== Cwf19l1 – CWF19-like protein 1, Mus musculus [Q8CI33] ==

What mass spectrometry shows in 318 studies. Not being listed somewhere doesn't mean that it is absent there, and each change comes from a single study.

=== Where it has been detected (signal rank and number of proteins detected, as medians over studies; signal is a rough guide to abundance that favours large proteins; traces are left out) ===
• spermatocytes	#1400 of 7000 (1 study)
• N9 microglia	#1500 of 6300 (1 study)
• B cells	#1500 of 6000 (3 studies, 1300 to 2500)
• spleen B cells	#1500 of 5900 (2 studies, 1400 to 1600)
• activated B cells	#1800 of 7800 (2 studies, 1400 to 2100)
• small cell lung cancer cells	#1600 of 5700 (1 study)
• MH22a cells	#1600 of 6300 (1 study)
• naive CD4+ T cells	#1400 of 3800 (3 studies, 1200 to 1800)
• MutuDC cells	#1800 of 6400 (1 study)
• embryo head	#2000 of 7400 (1 study)
• spermatogonia	#1800 of 5900 (2 studies)
• bone marrow inflammatory monocytes	#2000 of 6700 (1 study)
• lymph node T cells	#2000 of 7000 (1 study)
• preCFU-E bone marrow progenitors	#1700 of 4400 (1 study)
• spinal cord macrophages	#2300 of 8400 (1 study)
• marginal zone B cells	#1800 of 4900 (1 study)
• splenic marginal zone B cells	#1800 of 4900 (1 study)
• LLC cells	#1900 of 5500 (1 study)
• KPK cells	#1500 of 3700 (1 study)
• preMegE bone marrow progenitors	#1700 of 4200 (1 study)
• Ba/F3 cells	#1800 of 4900 (3 studies, 1600 to 2300)
• ML-1 cells	#2200 of 7000 (1 study)
• activated splenocytes	#1900 of 5000 (1 study)
• lung adenocarcinoma cells	#1900 of 5500 (1 study)
• NSC-34 cells	#2100 of 6300 (1 study)
• blood progenitor cells	#2400 of 8300 (1 study)
• IMG microglial cells	#2400 of 7700 (2 studies, 2300 to 2500)
• pre-B cells	#1500 of 3000 (2 studies)
• AML cells	#2100 of 5600 (1 study)
• naive CD8+ T cells	#1900 of 4700 (2 studies, 1600 to 2200)
• retinal progenitor cells	#1900 of 4700 (1 study)
• round spermatids	#2300 of 7000 (1 study)
• CD4+ T cells	#2400 of 7100 (7 studies, 1400 to 3100)
• neural retina	#2200 of 6200 (2 studies, 1900 to 2600)
• neural stem cells	#2200 of 6000 (2 studies, 1800 to 2600)
• B16-F10 cells	#2400 of 7400 (1 study)
• CD8+ T cells	#2300 of 6700 (12 studies, middle half 1800 to 2700)
• Th2 cells	#2400 of 7200 (2 studies, 1800 to 3000)
• neocortex	#2100 of 5100 (1 study)
• cytotoxic T cells	#2300 of 6600 (5 studies, 1600 to 2600)
• inhibitory forebrain neurons	#1800 of 3800 (1 study)
• colon epithelial cells	#2300 of 5800 (4 studies, 1500 to 2600)
• thymus	#2600 of 7800 (3 studies, 1400 to 3300)
• immortalized bone marrow-derived macrophages	#2100 of 5100 (3 studies, 1100 to 3000)
• anterior presomitic mesoderm	#2600 of 7500 (1 study)
• spleen	#2600 of 7000 (10 studies, middle half 2000 to 2900)
• liver sinusoidal endothelial cells	#2500 of 6500 (1 study)
• pluripotent stem cells	#2600 of 7000 (1 study)
• forebrain excitatory neurons	#2100 of 4700 (1 study)
• CGR8 cells	#2400 of 6000 (1 study)
• somites	#2700 of 7500 (1 study)
• iKras PDAC cells	#2300 of 5100 (1 study)
• muscle stem cells	#2400 of 5900 (2 studies, 1700 to 3100)
• T-cell blasts	#2000 of 4100 (1 study)
• kidney medullary cells	#2100 of 4200 (1 study)
• bone marrow pro/pre-B cells	#2100 of 4200 (1 study)
• fibroblasts	#2900 of 7900 (1 study)
• spleen T cells	#1900 of 3300 (1 study)
• neuroblastoma tumor	#3000 of 8200 (2 studies, 2800 to 3100)
• posterior presomitic mesoderm	#2800 of 7400 (1 study)
• muscle satellite cells	#1700 of 2700 (1 study)
• induced regulatory T cells	#2100 of 3800 (1 study)
• bone marrow	#2900 of 7600 (2 studies, 2800 to 3000)
• microglia	#2700 of 6300 (7 studies, 1700 to 3500)
• mIMCD-3 cells	#2400 of 5100 (2 studies, 1900 to 2800)
• T cells	#2700 of 6100 (3 studies, 2600 to 2800)
• AML12 cells	#2200 of 4100 (3 studies, 1600 to 2200)
• LM3 cells	#2600 of 5800 (1 study)
• colon epithelium (Mus musculus with Citrobacter rodentium)	#2700 of 6300 (1 study)
• intestinal organoids	#2500 of 5300 (2 studies, 2400 to 2700)
• leukemia stem cells	#2700 of 6100 (2 studies, 2300 to 3100)
• lineage-negative bone marrow cells	#2200 of 4000 (1 study)
• liver endothelial cells	#2200 of 4100 (1 study)
• BV-2 cells	#2800 of 6200 (3 studies, 1700 to 3500)
• subcutaneous white adipose tissue	#2900 of 6900 (2 studies, 2900 to 3000)
• hepatoma cells	#3300 of 8600 (1 study)
• MEF cells	#2500 of 5100 (1 study)
• CLU177 cells	#2300 of 4100 (1 study)
• BMA3.1A7 cells	#2600 of 5500 (1 study)
• kidney glomerulus	#3400 of 8800 (1 study)
• peritoneal macrophages	#3000 of 6800 (1 study)
• retina	#2500 of 4800 (7 studies, 1300 to 4100)
• ovary	#3000 of 6900 (2 studies, 2600 to 3500)
• cerebral cortex	#3000 of 6800 (3 studies, 2700 to 4500)
• gastruloids	#2600 of 5000 (1 study)
• head	#2800 of 5800 (1 study)
• embryonic stem cells	#2600 of 5000 (23 studies, middle half 2400 to 2800)
• blastocyst	#2500 of 4400 (3 studies, 1700 to 3100)
• glomerular endothelial cells	#2300 of 4000 (1 study)
• glomeruli	#3700 of 9700 (1 study)
• NIH-3T3 cells	#2600 of 4900 (5 studies, 1800 to 3300)
• embryonic fibroblasts	#3000 of 6400 (18 studies, middle half 2600 to 3500)
• pelvis	#2900 of 6100 (1 study)
• E0771 cells	#2900 of 6000 (1 study)
• embryo	#2800 of 5700 (1 study)
• blood basophils	#2300 of 3700 (1 study)
• cortical neurons (Mus musculus with West Nile virus)	#2700 of 4800 (1 study)
• KP-1 cells	#2400 of 3600 (1 study)
• lung neutrophils	#2500 of 4200 (1 study)
• preosteoclasts	#2900 of 5600 (1 study)
• forearm bone	#3200 of 6400 (1 study)
• hepatocytes	#3500 of 7700 (2 studies, 2700 to 4300)
• femur	#3100 of 6200 (1 study)
• pancreatic islets	#3700 of 8400 (3 studies, 3200 to 3900)
• immortalized macrophages	#2800 of 4900 (1 study)
• testis	#3600 of 7800 (4 studies, 2500 to 4200)
• cancer-associated fibroblasts	#3000 of 5500 (1 study)
• jejunum	#3600 of 7600 (2 studies, 3400 to 3700)
• spinal cord stem cell cultures	#3600 of 7700 (1 study)
• MIN6 cells	#3700 of 8300 (1 study)
• C2C12 cells	#3200 of 6100 (2 studies, 2500 to 3900)
• bone marrow-derived macrophages	#3300 of 6300 (5 studies, 2500 to 4100)
• brown adipose tissue	#3000 of 5300 (1 study)
• peritoneal exudate cells	#2900 of 4700 (1 study)
• natural killer cells	#2800 of 4600 (2 studies, 2800 to 2900)
• embryonic cerebral cortex	#3300 of 6200 (2 studies, 3100 to 3600)
• calvaria	#2900 of 4600 (1 study)
• activated CD4+ T cells	#2800 of 4400 (1 study)
• cerebellum	#3400 of 6600 (5 studies, 2700 to 3700)
• cortical astrocytes	#3500 of 6500 (1 study)
• primary myoblasts	#3300 of 6000 (1 study)
• bEnd.3 cells	#3200 of 5300 (2 studies, 2900 to 3400)
• colon	#4200 of 9400 (2 studies)
• blood myeloid cells	#3400 of 6000 (1 study)
• J774A.1 cells	#3400 of 5900 (1 study)
• bone marrow neutrophils	#2900 of 4200 (1 study)
• liver	#3400 of 5800 (39 studies, middle half 2900 to 3700)
• cortical neurons	#3500 of 6200 (4 studies, 2200 to 5600)
• gonadal white adipocytes	#3900 of 7600 (1 study)
• cultured microglia	#3700 of 7000 (1 study)
• RAW264.7 cells	#3300 of 5300 (3 studies, 3000 to 3400)
• B16 cells	#3400 of 5600 (1 study)
• spinal cord neural stem cells	#3300 of 5400 (1 study)
• podocytes	#3900 of 7400 (1 study)
• hematopoietic progenitor cells	#3700 of 6600 (1 study)
• Hoxb8 progenitor cells	#3200 of 4800 (1 study)
• γδT17 cells	#3700 of 6100 (1 study)
• adipose tissue	#3800 of 6500 (1 study)
• intestinal epithelial cells	#4100 of 7300 (1 study)
• pancreatic epithelial cells	#3500 of 5400 (1 study)
• Neuro-2a cells	#4100 of 7200 (2 studies, 3400 to 4800)
• paw skin	#4000 of 6900 (2 studies)
• large intestine	#4100 of 7300 (1 study)
• skin fibroblasts	#3600 of 5400 (1 study)
• mini-oocytes	#3800 of 6000 (1 study)
• kidney	#4200 of 7100 (8 studies, middle half 3700 to 4500)
• hippocampus	#4100 of 6700 (4 studies, 640 to 4500)
• stomach	#4400 of 7700 (2 studies, 4300 to 4600)
• brain	#4500 of 7800 (5 studies, 4000 to 5200)
• intestine	#4600 of 8000 (1 study)
• pancreatic cancer cells	#4300 of 7100 (1 study)
• pancreas	#4400 of 7400 (2 studies, 3900 to 5000)
• Hepa 1-6 cells	#4100 of 6100 (2 studies, 3100 to 5100)
• heart	#4000 of 6000 (2 studies, 3100 to 5000)
• splenic red pulp macrophages	#4200 of 6400 (1 study)
• mast cells	#4200 of 6600 (1 study)
• cardiac outflow tract	#4200 of 6200 (1 study)
• kidney tubules	#4300 of 6600 (1 study)
• small intestine	#4400 of 6900 (1 study)
• forebrain	#4800 of 7600 (1 study)
• lung	#5000 of 8200 (6 studies, 2700 to 5600)
• brain endothelial cells	#4700 of 7200 (1 study)
• striatum	#4900 of 7700 (2 studies, 4500 to 5300)
• thalamus	#5400 of 8800 (1 study)
• thoracic aorta	#5500 of 7900 (1 study)
• subcutaneous adipose tissue	#5900 of 8700 (1 study)
• visceral adipose tissue	#6100 of 8700 (1 study)
• primary neurons	#6300 of 9200 (1 study)

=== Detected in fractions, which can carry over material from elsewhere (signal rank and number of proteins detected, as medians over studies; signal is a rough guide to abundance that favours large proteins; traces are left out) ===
• bone marrow, membranes	#800 of 8500 (1 study)
• embryonic stem cells, chromatin	#1600 of 7900 (1 study)
• bone marrow, cytoplasm	#1700 of 7300 (1 study)
• brain microvessels, microvascular fragments	#2000 of 9100 (1 study)

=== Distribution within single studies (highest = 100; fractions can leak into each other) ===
• spleen 100, thymus 80
• microglia 100, BV-2 cells 42, cultured microglia 30
• fractions of neural stem cells: cytosol 100, whole 55, nucleus 47
• cerebellum 100, olfactory bulb 69, frontal cortex 53, septum 51, down to hippocampus 43

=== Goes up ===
• blastocyst vs full-grown oocyte, in blastocysts from C57BL/6J female x PWK/PhJ male mice, cultured in vitro from 8-cell embryos vs full-grown oocytes of C57BL/6J female mice: quantified only in Blastocyst (n=2)
• day 3 vs day 0 of reprogramming, CYLD-deficient, in mouse embryonic fibroblasts and early iPSC colonies during reprogramming with Yamanaka factors: 1.6-fold (n=3)
• siRNA knockdown vs negative control siRNA, in cultured NG2-positive pericytes from mouse skin: 1.6-fold (n=3)

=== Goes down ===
• LPS + IL-4 stimulation vs naive, in primary B cells from mouse lymph nodes, activated in culture: 1.5-fold (n=3)
• LPS and IL-4 (24 h) vs naive, in CD19+ B cells sorted from lymph nodes of adult C57BL/6 mice: 1.5-fold (n=3)
• anti-CD40 + IL-4 (40 h) vs naive, in B cells purified from lymph nodes of adult C57BL/6 mice: 2.2-fold (n=3)
• anti-IgM (40 h) vs naive, in B cells purified from lymph nodes of adult C57BL/6 mice: 1.8-fold (n=3)
• anti-IgM + anti-CD40 (40 h) vs naive, in B cells purified from lymph nodes of adult C57BL/6 mice: 1.9-fold (n=3)
• anti-IgM + anti-CD40 + IL-4 (40 h) vs naive, in B cells purified from lymph nodes of adult C57BL/6 mice: 2-fold (n=3)
• anti-IgM + IL-4 (40 h) vs naive, in B cells purified from lymph nodes of adult C57BL/6 mice: 2.3-fold (n=3)
• Compound 27 Elovl1 inhibitor (5 days) vs vehicle, in cytoplasmic fraction of bone marrow cells from INR leukemic mice co-cultured with bone marrow endothelial cells: 1.6-fold (n=3)
• CYLD-deficient vs wild-type, day 3 of reprogramming, in mouse embryonic fibroblasts and early iPSC colonies during reprogramming with Yamanaka factors: 1.5-fold (n=3)
• medium from Atg7 knockout adipocytes vs medium from wild type adipocytes, both on high-fat diet, in medium conditioned for 24 h by gonadal white adipose tissue adipocytes from high-fat-diet-fed mice: 3.1-fold (n=4)
• transfected Kdo2-lipid A (1 ng/mL, 24 h) vs untreated, in immortalized bone-marrow-derived macrophages from mice: 1.6-fold (n=3)
• hepatocyte Tsc1 knockout with RagA GTP vs wild type, in livers of adult female mice after 24 h fasting: 1.4-fold (n=4)
• osmotic stress (sucrose 450 mosm/L, 24 h) vs control medium, both mock transfected, in mouse embryonic fibroblast (MEF) cells: 1.5-fold (n=5)
• valinomycin vs vehicle, in mouse NIH-3T3 fibroblasts: 1.7-fold (n=3)
• postnatal day 5 vs day 2, in oocytes isolated from mouse ovaries: 2-fold (n=6)
• postnatal day 10 vs day 5, in oocytes isolated from mouse ovaries: 2-fold (n=6)
• beta-cell Vps41 knockout vs floxed control, in pancreatic islets of female mice: 1.5-fold (n=3)

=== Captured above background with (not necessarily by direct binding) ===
• Biotin-pd7SK pull-down vs scrambled Biotin-scr control, in streptavidin pull-downs with biotinylated RNA oligonucleotides from lysate of mouse NSC-34 cells: 7900-fold (n=3)

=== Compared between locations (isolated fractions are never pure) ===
• cerebellum vs frontal cortex, in Mus musculus: 1.8-fold higher (n=8)
• kidney vs liver, ZT4, in Mus musculus nuclear extract: 2.4-fold lower (n=3)
• kidney vs liver, ZT7, in Mus musculus nuclear extract: 2.4-fold lower (n=3)
• lung vs liver, ZT7, in Mus musculus nuclear extract: 2.1-fold lower (n=3)
• lung vs liver, ZT10, in Mus musculus nuclear extract: 1.9-fold lower (n=3)
• nucleus vs cytosol, in mouse neural stem cells: 2.1-fold lower (n=4)
• outer nuclear layer vs photoreceptor segments, in control mice, in Mus musculus: 16-fold higher (n=6)
• TIS vs parental cell lysate, in Mus musculus T-cell blasts: 6.8-fold lower (n=3)
• exosomes vs parental cell lysate, in Mus musculus T-cell blasts: 24-fold lower (n=3)
• TIS vs parental cell lysate, in Mus musculus T-cell blasts: 13-fold lower (n=3)
• exosomes vs parental cell lysate, in Mus musculus T-cell blasts: 2.6-fold lower (n=3)